Transcription factor SPT20 homolog (Supt20h), Mus musculus

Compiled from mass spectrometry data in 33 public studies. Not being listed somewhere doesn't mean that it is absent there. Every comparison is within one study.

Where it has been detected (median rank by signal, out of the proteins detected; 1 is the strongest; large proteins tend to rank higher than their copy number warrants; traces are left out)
  round spermatids	rank 1100 of 7000 (1 study)
  spermatogonia	rank 1700 of 7300 (1 study)
  spermatocytes	rank 2100 of 7000 (1 study)
  large intestine	rank 2800 of 7300 (1 study)
  Th2 cells	rank 3500 of 7200 (1 study)
  microglia	rank 4100 of 7800 (2 studies, 3100 to 5000)
  CD4+ T cells	rank 4000 of 7100 (2 studies, 3700 to 4400)
  CD8 T cells	rank 4000 of 6500 (2 studies, 3900 to 4100)
  Th17 cells	rank 4100 of 6000 (1 study)
  lymph node T cells	rank 4500 of 7000 (1 study)
  T cells	rank 4400 of 6800 (2 studies, 4200 to 4700)
  spleen	rank 5100 of 8600 (2 studies, 4800 to 5500)
  embryonic fibroblasts	rank 5100 of 8300 (2 studies, 4900 to 5300)
  embryonic stem cells	rank 5000 of 7700 (2 studies, 4700 to 5400)
  blood progenitor cells	rank 5400 of 8300 (1 study)
  IMG microglial cells	rank 5700 of 8300 (1 study)

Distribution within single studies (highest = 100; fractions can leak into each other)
  large intestine 100, bone marrow 46, lung 38, stomach 33, down to spleen 23
  fractions of neural stem cells: nucleus 100, whole 59, cytosol 46

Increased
  DSS colitis day 10 vs healthy — decellularized extracellular matrix of colon from mice — 2-fold (n=5)
  CYLD-deficient vs wild-type, day 4 of reprogramming — mouse embryonic fibroblasts and early iPSC colonies during reprogramming with Yamanaka factors — 1.5-fold (n=3)
  IgE and IL-33 vs untreated — cultured primary mouse mast cells — 1.8-fold (n=4)
  IL-4 and IL-33 vs untreated — cultured primary mouse mast cells — 1.6-fold (n=4)
  E15.5 vs E14 — neocortex lysate of CD-1 mice — 1.7-fold (n=3)
  early diplotene vs late pachytene spermatocytes — sorted male germ cells from mouse testis — 1.8-fold (n=3)

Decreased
  Myc knockout vs control — splenic follicular B cells from mice, sorted and activated in culture with anti-IgM and IL-4 for 24 h — 1.7-fold (n=3)
  Compound 27 Elovl1 inhibitor (5 days) vs vehicle — cytoplasmic fraction of bone marrow cells from INR leukemic mice co-cultured with bone marrow endothelial cells — 1.8-fold (n=3)
  medium from Atg7 knockout adipocytes vs medium from wild type adipocytes, both on high-fat diet — medium conditioned for 24 h by gonadal white adipose tissue adipocytes from high-fat-diet-fed mice — 2.2-fold (n=4)
  zygotene vs leptotene spermatocytes — sorted male germ cells from mouse testis — quantified only in Leptotene (n=3)

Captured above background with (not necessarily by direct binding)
  anti-JARID2 IP vs IgG control IP — immunoprecipitations from nuclear extracts of mouse E14 embryonic stem cells — quantified only in JARID2 WT (n=3)

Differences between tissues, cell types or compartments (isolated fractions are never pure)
  nucleus vs whole cell input — mouse neural stem cells — 1.7-fold higher (n=4)
  nucleus vs cytosol — mouse neural stem cells — 2.2-fold higher (n=4)

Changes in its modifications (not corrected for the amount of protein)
  S296 phosphorylation (Q7TT00): cisplatin (5 µM, 4 h) vs untreated — mouse embryonic stem cells grown in SILAC medium — 15-fold lower (n=6)
  S296 phosphorylation (Q7TT00): etoposide (0.5 µM, 4 h) vs untreated — mouse embryonic stem cells grown in SILAC medium — 2.7-fold lower (n=2)
  S489 phosphorylation (Q7TT00): JAK2 V617F vs wild-type JAK2, both untreated — mouse Ba/F3 pro-B cells expressing JAK2 — 3.6-fold lower (n=4)
  S489 phosphorylation (Q7TT00): ruxolitinib and EPO vs EPO alone, wild-type JAK2 — mouse Ba/F3 pro-B cells expressing JAK2 — 2.1-fold lower (n=4)
  S515 phosphorylation (Q7TT00): 4OHT induction of cRAF-ErT2 (2 h) vs non-induced, both with DMSO — Erk1-knockout, Erk2-null mouse embryonic stem cells expressing analogue-sensitive Erk2 Q103A and inducible cRAF-ErT2 — 1.5-fold higher (n=3)
  S515 phosphorylation (Q7TT00): 1-NM-PP1 vs DMSO pretreatment, both with 4OHT induction — Erk1-knockout, Erk2-null mouse embryonic stem cells expressing analogue-sensitive Erk2 Q103A and inducible cRAF-ErT2 — 1.5-fold lower (n=3)
  S520 phosphorylation (Q7TT00): ruxolitinib and EPO vs EPO alone, wild-type JAK2 — mouse Ba/F3 pro-B cells expressing JAK2 — 5.4-fold lower (n=4)
  S520 phosphorylation (Q7TT00): 4OHT induction of cRAF-ErT2 (2 h) vs non-induced, both with DMSO — Erk1-knockout, Erk2-null mouse embryonic stem cells expressing analogue-sensitive Erk2 Q103A and inducible cRAF-ErT2 — 1.5-fold higher (n=3)
  S520 phosphorylation (Q7TT00): 1-NM-PP1 vs DMSO pretreatment, both with 4OHT induction — Erk1-knockout, Erk2-null mouse embryonic stem cells expressing analogue-sensitive Erk2 Q103A and inducible cRAF-ErT2 — 1.4-fold lower (n=3)